Homo sapiens STX7 – Syntaxin-7 (entries 1 to 293 of 1173)

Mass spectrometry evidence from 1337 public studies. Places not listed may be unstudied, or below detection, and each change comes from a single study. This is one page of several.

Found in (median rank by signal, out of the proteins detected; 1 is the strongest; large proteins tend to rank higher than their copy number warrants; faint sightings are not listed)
- B cells	rank 200 of 2900 (3 studies, 100 to 1100)
- HEK293 Flp-In cells	rank 340 of 8400 (1 study)
- hTERT-BJ-5ta fibroblasts	rank 190 of 2300 (1 study)
- spleen	rank 240 of 3200 (1 study)
- blood	rank 250 of 3400 (1 study)
- microglia	rank 380 of 7200 (1 study)
- melanoma tumor	rank 240 of 2700 (1 study)
- Flp-In 293 cells	rank 470 of 7700 (1 study)
- chronic lymphocytic leukemia cells	rank 350 of 3800 (3 studies, 280 to 430)
- chorionic villus	rank 150 of 680 (1 study)
- head and neck squamous cell carcinoma tumor	rank 550 of 9200 (1 study)
- iPSC-derived dopaminergic neurons	rank 540 of 8800 (1 study)
- iPSC-derived macrophages	rank 420 of 4500 (4 studies, 250 to 610)
- LX-2 cells	rank 540 of 7300 (2 studies, 280 to 790)
- Flp-In T-REx 293 cells	rank 590 of 8300 (1 study)
- bile duct	rank 450 of 4600 (1 study)
- naive B cells	rank 380 of 3300 (2 studies, 110 to 650)
- subplate	rank 190 of 830 (1 study)
- SK-MEL-239 cells	rank 460 of 4700 (1 study)
- iPSC-derived midbrain dopaminergic neurons	rank 570 of 6800 (2 studies, 520 to 620)
- 92-1 cells	rank 400 of 2900 (1 study)
- valve interstitial cells	rank 650 of 7600 (1 study)
- leukemic stem/progenitor cells	rank 660 of 7800 (1 study)
- striatum	rank 220 of 840 (1 study)
- HEK293A cells	rank 500 of 4400 (1 study)
- induced hepatocytes	rank 600 of 5900 (1 study)
- tonsil	rank 490 of 3600 (2 studies, 310 to 670)
- SK-MEL-28 cells	rank 700 of 7000 (2 studies, 570 to 820)
- monocyte-derived macrophages	rank 520 of 3900 (10 studies, middle half 380 to 610)
- cortical plate	rank 430 of 2600 (1 study)
- platelets	rank 480 of 3100 (7 studies, 280 to 710)
- neutrophils	rank 470 of 2900 (5 studies, 390 to 1300)
- temporal cortex	rank 630 of 4800 (2 studies, 540 to 720)
- SK-MEL-2 cells	rank 740 of 6600 (1 study)
- cerebellar white matter	rank 280 of 890 (1 study)
- iPSC-derived retinal pigment epithelium	rank 800 of 7600 (1 study)
- aortic valve	rank 580 of 3800 (1 study)
- UPMD2 cells	rank 530 of 3200 (1 study)
- adipose tissue mast cells	rank 510 of 3000 (1 study)
- retinal pigment epithelium	rank 790 of 7100 (1 study)
- mobilized peripheral blood CD34+ cells	rank 880 of 8300 (1 study)
- temporal lobe	rank 590 of 3800 (1 study)
- synovial fibroblasts	rank 620 of 4100 (2 studies, 390 to 850)
- OMM2.3 cells	rank 560 of 3300 (1 study)
- RC-K8 cells	rank 860 of 7800 (1 study)
- induced neurons	rank 750 of 5900 (5 studies, 500 to 3500)
- OMM2.5 cells	rank 570 of 3400 (1 study)
- substantia nigra	rank 680 of 4800 (3 studies, 670 to 710)
- occipital cortex	rank 620 of 3800 (1 study)
- 1411H cells	rank 460 of 2100 (1 study)
- kidney tubulointerstitium	rank 840 of 6800 (1 study)
- neurons	rank 780 of 5800 (1 study)
- alveoli	rank 380 of 1400 (1 study)
- bone marrow mesenchymal stromal cells	rank 710 of 4800 (2 studies, 560 to 860)
- cardiac endothelial cells	rank 940 of 8400 (1 study)
- macrophages	rank 620 of 3600 (2 studies, 460 to 770)
- midbrain organoids	rank 680 of 4400 (2 studies, 280 to 1100)
- proximal tubular epithelial cells	rank 830 of 6400 (1 study)
- blood outgrowth endothelial cells	rank 960 of 8300 (1 study)
- motor cortex	rank 580 of 3000 (1 study)
- entorhinal cortex	rank 730 of 4800 (1 study)
- epithelium overlying fibroblastic foci	rank 530 of 2500 (1 study)
- small airway	rank 550 of 2600 (1 study)
- lung microvascular endothelial cells	rank 720 of 4600 (1 study)
- kidney endothelial cells	rank 990 of 8500 (1 study)
- perirhinal cortex	rank 760 of 4900 (1 study)
- lung endothelial cells	rank 1000 of 8500 (1 study)
- pancreatic cancer cell lines	rank 640 of 3500 (1 study)
- urinary bladder	rank 740 of 4600 (1 study)
- tumor-associated macrophages	rank 740 of 4700 (2 studies, 700 to 790)
- blood neutrophils	rank 680 of 3800 (9 studies, middle half 510 to 700)
- Huh7 cells (Homo sapiens with Dengue virus)	rank 470 of 1800 (1 study)
- liver endothelial cells	rank 1000 of 8400 (1 study)
- gingival fibroblasts (Homo sapiens with Human alphaherpesvirus 1)	rank 800 of 5200 (1 study)
- lung adenocarcinoma cells	rank 940 of 7100 (2 studies, 740 to 1100)
- monocyte-derived mature dendritic cells (Homo sapiens with Human alphaherpesvirus 2)	rank 700 of 3900 (1 study)
- dermal fibroblasts	rank 830 of 5300 (10 studies, middle half 680 to 1200)
- brain	rank 780 of 4700 (5 studies, 580 to 1400)
- hepatocyte-like cells	rank 650 of 3300 (1 study)
- UPMM3 cells	rank 650 of 3200 (1 study)
- lateral ganglionic eminence	rank 320 of 770 (1 study)
- blood platelets	rank 580 of 2600 (4 studies, 260 to 740)
- dorsal subventricular zone	rank 320 of 770 (1 study)
- HGEK-16 gingival keratinocytes (Homo sapiens with Aggregatibacter aphrophilus with Aggregatibacter actinomycetemcomitans)	rank 660 of 3300 (1 study)
- MNT-1 cells	rank 880 of 5800 (2 studies, 420 to 1300)
- frontal cortex	rank 700 of 3700 (5 studies, 460 to 1600)
- spinal cord	rank 330 of 820 (1 study)
- CA1 region of hippocampus	rank 840 of 5300 (1 study)
- melanoma	rank 990 of 7300 (3 studies, 640 to 1100)
- monocytes	rank 630 of 2900 (4 studies, 330 to 1300)
- gingival crevicular fluid (Homo sapiens with microbial community)	rank 580 of 2500 (1 study)
- liver metastasis	rank 980 of 7000 (1 study)
- infrarenal aorta	rank 570 of 2300 (1 study)
- iris	rank 620 of 2800 (1 study)
- hippocampal graft (Homo sapiens with Mus musculus)	rank 1000 of 7600 (1 study)
- neural stem cells	rank 1100 of 8400 (2 studies, 990 to 1200)
- skin mast cells	rank 640 of 2900 (1 study)
- BeWo b30 cells	rank 760 of 4000 (1 study)
- PEO1 cells	rank 940 of 6300 (1 study)
- peripheral blood mononuclear cells	rank 920 of 5900 (5 studies, 500 to 2000)
- carotid artery	rank 560 of 2200 (1 study)
- mature monocyte-derived dendritic cells (Homo sapiens with human herpesvirus 2)	rank 760 of 3800 (1 study)
- LGG275 astrocytoma cells	rank 900 of 5300 (1 study)
- intestinal epithelial cell monolayers	rank 920 of 5500 (1 study)
- amnion	rank 570 of 2100 (1 study)
- colon goblet cells	rank 1000 of 6800 (1 study)
- HGEK-16 gingival keratinocytes	rank 700 of 3100 (1 study)
- U251 cells	rank 930 of 5400 (3 studies, 830 to 1700)
- intestinal organoid monolayers (Homo sapiens with microbial community)	rank 1000 of 6300 (1 study)
- T-REx-293 cells	rank 1100 of 7100 (2 studies, 750 to 1400)
- mitral valve	rank 690 of 3000 (1 study)
- buccal epithelial cells	rank 270 of 440 (1 study)
- bone marrow stromal stem cells	rank 770 of 3700 (1 study)
- testicular peritubular cells	rank 640 of 2600 (2 studies, 580 to 700)
- aortic smooth muscle cells	rank 920 of 5300 (1 study)
- medial ganglionic eminence	rank 350 of 760 (1 study)
- adrenal gland	rank 1000 of 6300 (3 studies, 700 to 1300)
- double-positive cells	rank 980 of 5800 (1 study)
- WM239A cells	rank 1100 of 7200 (1 study)
- 451Lu cells	rank 820 of 4000 (1 study)
- parietal cortex	rank 790 of 3700 (1 study)
- brain endothelial cells	rank 1200 of 8500 (1 study)
- articular chondrocytes	rank 1100 of 7200 (1 study)
- cholangiocytes	rank 1100 of 7500 (1 study)
- B-ALL cells	rank 560 of 1800 (1 study)
- monocyte-derived mature dendritic cells (Homo sapiens with Human alphaherpesvirus 1)	rank 830 of 3900 (1 study)
- differentiated neurons	rank 750 of 3200 (1 study)
- MEG-01 cells	rank 1100 of 7300 (2 studies, 840 to 1400)
- HGEK-16 gingival keratinocytes (Homo sapiens with Aggregatibacter aphrophilus)	rank 770 of 3300 (1 study)
- EGI-1 cells	rank 1000 of 5800 (1 study)
- H1299 cells	rank 1100 of 7300 (3 studies, 660 to 1500)
- intestine	rank 650 of 2400 (2 studies, 630 to 670)
- astrocytes (Homo sapiens with Human immunodeficiency virus 1 with Severe acute respiratory syndrome coronavirus 2)	rank 1000 of 5600 (1 study)
- honeycomb cyst airway	rank 800 of 3500 (1 study)
- red blood cells	rank 320 of 550 (5 studies, 180 to 620)
- Calu-3 cells	rank 1200 of 7400 (2 studies, 720 to 1600)
- monocyte-derived mature dendritic cells	rank 850 of 3900 (1 study)
- pericytes (Homo sapiens with Human immunodeficiency virus 1 with Severe acute respiratory syndrome coronavirus 2)	rank 1100 of 6500 (1 study)
- bone marrow stromal cells	rank 720 of 2800 (2 studies, 460 to 980)
- pericytes (Homo sapiens with Severe acute respiratory syndrome coronavirus 2)	rank 1100 of 6500 (1 study)
- glioblastoma cells	rank 940 of 4800 (6 studies, 750 to 2600)
- HGEK-16 gingival keratinocytes (Homo sapiens with Aggregatibacter actinomycetemcomitans)	rank 790 of 3300 (1 study)
- CD34+ hematopoietic stem/progenitor cells	rank 1100 of 7000 (1 study)
- coronary artery smooth muscle cells	rank 830 of 3600 (2 studies, 650 to 1000)
- anterior lens capsule	rank 1000 of 5500 (1 study)
- endothelial colony forming cells	rank 1300 of 8300 (1 study)
- myotubes	rank 840 of 3700 (2 studies, 580 to 1100)
- subcutaneous adipose tissue	rank 780 of 3100 (4 studies, 610 to 1000)
- colon submucosa/wall	rank 770 of 3000 (1 study)
- Huh7 cells (Homo sapiens with Zika virus)	rank 600 of 1800 (1 study)
- AML cells	rank 1100 of 5800 (4 studies, 570 to 1200)
- aortic endothelial cells	rank 1100 of 6100 (2 studies, 970 to 1200)
- colorectal adenoma	rank 1000 of 5200 (2 studies, 660 to 1400)
- cortical neurons	rank 660 of 2200 (1 study)
- placenta barrier model	rank 1200 of 7000 (1 study)
- pleura	rank 1100 of 5500 (1 study)
- medulla oblongata	rank 770 of 2900 (1 study)
- leukocytes	rank 430 of 880 (1 study)
- hippocampus	rank 930 of 4100 (4 studies, 800 to 1400)
- Huh7 cells (Homo sapiens with Poliovirus)	rank 610 of 1800 (1 study)
- N/TERT-1 keratinocytes	rank 1200 of 6900 (1 study)
- UPMM2 cells	rank 790 of 3000 (1 study)
- placenta	rank 730 of 2500 (1 study)
- femoral artery	rank 880 of 3600 (1 study)
- KURAMOCHI cells	rank 1000 of 5100 (1 study)
- iPSC-derived cortical neurons	rank 1100 of 5500 (2 studies, 1000 to 1200)
- thyroid gland	rank 940 of 4000 (3 studies, 710 to 1200)
- HEK293 cells	rank 1200 of 6000 (45 studies, middle half 920 to 1800)
- dermis	rank 750 of 2500 (2 studies, 490 to 1000)
- thoracic aorta	rank 1200 of 6800 (1 study)
- peripheral blood AML blasts	rank 1100 of 5500 (1 study)
- bone marrow	rank 940 of 3800 (2 studies, 850 to 1000)
- glomeruli	rank 610 of 1600 (3 studies, 380 to 810)
- brain microvascular endothelial cells	rank 1100 of 4900 (5 studies, 880 to 1300)
- astrocytes (Homo sapiens with Severe acute respiratory syndrome coronavirus 2)	rank 1200 of 5600 (1 study)
- iPSC-derived microglia	rank 1100 of 4800 (4 studies, 300 to 1600)
- MM.1S cells	rank 1200 of 5600 (8 studies, middle half 900 to 2000)
- white matter	rank 930 of 3600 (3 studies, 860 to 1600)
- pluripotent stem cell-derived neurons	rank 1000 of 4100 (1 study)
- skeletal muscle myotubes	rank 920 of 3400 (2 studies, 660 to 1200)
- astrocytes	rank 1000 of 4000 (3 studies, 770 to 1200)
- seminal vesicle	rank 680 of 1800 (1 study)
- Ramos cells	rank 1200 of 5500 (4 studies, 820 to 1700)
- interventricular septum	rank 1200 of 5400 (1 study)
- OVCAR-3 cells	rank 1500 of 8700 (2 studies, 1400 to 1500)
- rectal cancer	rank 1000 of 4000 (1 study)
- glioblastoma tumor	rank 890 of 3100 (1 study)
- RCC4 cells	rank 1300 of 6300 (1 study)
- peripheral blood leukemia cells	rank 1200 of 5600 (3 studies, 1100 to 1700)
- HK-2 cells	rank 1100 of 4600 (2 studies, 660 to 1500)
- Tig120 fibroblasts	rank 940 of 3500 (1 study)
- umbilical vein endothelial cells	rank 1200 of 5400 (5 studies, 990 to 1600)
- brain organoids (Homo sapiens with Oropouche virus)	rank 1200 of 5200 (1 study)
- OV231 cells	rank 1400 of 7200 (1 study)
- synovial membrane	rank 1400 of 7000 (1 study)
- AMO-1 cells	rank 1000 of 3900 (2 studies, 630 to 1400)
- hCMEC/D3 cells	rank 1200 of 5500 (2 studies, 810 to 1600)
- pancreatic tumor	rank 1200 of 5100 (4 studies, 1000 to 1500)
- heart left ventricle	rank 1200 of 5500 (3 studies, 1100 to 2200)
- anus	rank 830 of 2600 (1 study)
- iPSC-derived neural cells	rank 1500 of 8300 (1 study)
- DAOY cells	rank 1300 of 5900 (2 studies, 760 to 1800)
- uterine fluid	rank 810 of 2400 (1 study)
- UT-7 cells	rank 1300 of 5900 (1 study)
- Ewing sarcoma cells	rank 1400 of 7300 (1 study)
- right atrial appendage	rank 1000 of 3900 (1 study)
- JeKo-1 cells	rank 1200 of 5500 (1 study)
- infected red blood cells (Plasmodium falciparum with Homo sapiens)	rank 730 of 1900 (1 study)
- brown adipocytes	rank 930 of 3100 (1 study)
- lung	rank 960 of 3200 (10 studies, middle half 760 to 1500)
- cardiac fibroblasts	rank 950 of 3200 (2 studies, 920 to 990)
- surgical drain fluid	rank 690 of 1700 (1 study)
- IGROV1 cells	rank 1200 of 5200 (1 study)
- lung tumor	rank 1200 of 4700 (5 studies, 1100 to 1800)
- cerebral organoids	rank 1300 of 6100 (7 studies, 620 to 5300)
- OVCAR-8 cells	rank 1300 of 6000 (3 studies, 470 to 2300)
- HFE145 cells	rank 830 of 2400 (1 study)
- LPS141 cells	rank 1400 of 6600 (1 study)
- mature scar	rank 640 of 1400 (1 study)
- iPSC-derived neurons	rank 1400 of 6800 (6 studies, 600 to 2200)
- HUVEC	rank 1300 of 6000 (7 studies, 620 to 2200)
- skin organoid epidermis	rank 1400 of 7100 (1 study)
- lung alveoli	rank 710 of 1700 (1 study)
- SaOS-2 cells	rank 1300 of 5400 (2 studies, 710 to 1800)
- premotor cortex	rank 1000 of 3700 (1 study)
- visceral adipose tissue	rank 820 of 2300 (3 studies, 740 to 1100)
- placental villi (Homo sapiens with Zika virus)	rank 980 of 3200 (1 study)
- amygdala	rank 710 of 1700 (1 study)
- HMC3 cells	rank 1600 of 8100 (2 studies, 1100 to 2000)
- fibroblastic foci	rank 770 of 2000 (2 studies, 760 to 780)
- cerebral cortex	rank 1200 of 4600 (6 studies, 260 to 2200)
- cerebellar cortex	rank 590 of 1100 (2 studies, 330 to 840)
- bone marrow reticulocytes	rank 730 of 1700 (1 study)
- CHME3 cells	rank 1100 of 3800 (1 study)
- vertebra	rank 1300 of 5700 (1 study)
- intrahepatic cholangiocarcinoma cell lines	rank 910 of 2700 (1 study)
- dorsolateral prefrontal cortex	rank 940 of 2800 (1 study)
- left ventricle	rank 1300 of 5000 (5 studies, 1000 to 2300)
- BEAS-2B cells	rank 1300 of 5100 (2 studies, 770 to 1800)
- trophoblast stem cells	rank 1300 of 5200 (2 studies)
- placental villi	rank 1000 of 3200 (1 study)
- HCT-15 cells	rank 1400 of 5900 (2 studies, 460 to 2300)
- kidney tubules	rank 1300 of 5000 (1 study)
- carotid atherosclerotic plaque	rank 980 of 3000 (2 studies, 820 to 1100)
- HMy2.C1R cells	rank 1600 of 7700 (1 study)
- UMRC-2 cells	rank 880 of 2400 (1 study)
- pheochromocytoma cells	rank 1100 of 3600 (1 study)
- Burkitt lymphoma tumor	rank 1200 of 4900 (1 study)
- MV4-11 cells	rank 1400 of 6300 (6 studies, 1000 to 2100)
- Huh7 cells	rank 1500 of 7000 (12 studies, middle half 890 to 1800)
- skin fibroblasts	rank 1100 of 4100 (9 studies, middle half 850 to 1600)
- iPSC-derived cardiomyocytes	rank 1200 of 4600 (8 studies, middle half 1100 to 1500)
- dentate gyrus	rank 1300 of 4900 (1 study)
- circulating osteoprogenitor cells	rank 970 of 2900 (1 study)
- HEL cells	rank 1300 of 5500 (1 study)
- skin tumor	rank 1500 of 6500 (1 study)
- AC16 cells	rank 1500 of 6500 (2 studies, 1300 to 1600)
- MFM223 and MDA-MB-231 cells	rank 1500 of 6900 (1 study)
- mature monocyte-derived dendritic cells	rank 1100 of 3800 (1 study)
- glomerulus	rank 780 of 1800 (5 studies, 470 to 940)
- kidney	rank 960 of 2700 (8 studies, middle half 730 to 1100)
- high-grade glioma	rank 1100 of 3500 (2 studies)
- MCF7-TR cells	rank 660 of 1300 (1 study)
- LS180 cells	rank 1900 of 11000 (1 study)
- pancreatic tumor stroma	rank 810 of 1900 (1 study)
- myospheres	rank 920 of 2500 (1 study)
- brainstem	rank 1200 of 4000 (1 study)
- colorectal tumor	rank 1200 of 4000 (5 studies, 820 to 1500)
- HBLAK cells	rank 910 of 2400 (1 study)
- exocrine pancreas	rank 1400 of 5800 (2 studies, 1200 to 1700)
- ventricular zone	rank 940 of 2600 (1 study)
- RS4;11 cells	rank 1400 of 5800 (1 study)
- mature monocyte-derived dendritic cells (Homo sapiens with human herpesvirus 1)	rank 1100 of 3800 (1 study)
- olfactory bulb	rank 1000 of 3000 (2 studies, 850 to 1200)
- prostate cancer organoids	rank 1600 of 7100 (1 study)
- jejunal enteroids	rank 1500 of 6700 (1 study)
- amniotic fluid cells	rank 980 of 2700 (1 study)
- H441 cells	rank 1600 of 7600 (3 studies, 920 to 2100)
- ES-2 cells	rank 1300 of 4800 (1 study)
- reticulocytes	rank 650 of 1200 (1 study)
- pancreatic ductal adenocarcinoma xenograft (Homo sapiens with Mus musculus)	rank 1000 of 2800 (1 study)
- heart	rank 1000 of 2800 (5 studies, 320 to 1700)
- gastric cancer cell lines	rank 1700 of 7500 (1 study)
- ME-1 cells	rank 1500 of 5800 (1 study)
- neural retina	rank 540 of 810 (1 study)
- telencephalic organoids	rank 1500 of 5900 (1 study)
- MOLM-13 cells	rank 1500 of 5800 (3 studies, 840 to 1600)
- NUGC-4 cells	rank 940 of 2300 (1 study)
- BT-474 cells	rank 1500 of 6100 (3 studies, 1200 to 2200)
- Purkinje cells	rank 1100 of 3400 (1 study)
- OPM-2 cells	rank 1800 of 8100 (1 study)
- EBC-1 cells	rank 1400 of 5000 (2 studies, 800 to 2000)
- breast tumor	rank 1300 of 4100 (7 studies, 940 to 2200)